**metl-2 (MEthylTransferase Like) in Caenorhabditis elegans [Q2MDF2]**

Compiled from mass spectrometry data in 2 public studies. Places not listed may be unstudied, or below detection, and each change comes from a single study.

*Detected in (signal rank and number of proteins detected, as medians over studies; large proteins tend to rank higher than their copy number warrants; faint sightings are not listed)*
• whole animal — #3200 of 6000 (1 study)

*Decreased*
• UV-B (60 mJ/cm2, 6 h) vs mock treatment, in whole L1 larvae of Caenorhabditis elegans (wild type N2): 1.5-fold (n=5)
• UV-B (60 mJ/cm2, 6 h) vs mock treatment, in whole L1 larvae of Caenorhabditis elegans lin-52(n771) mutants: 1.8-fold (n=5)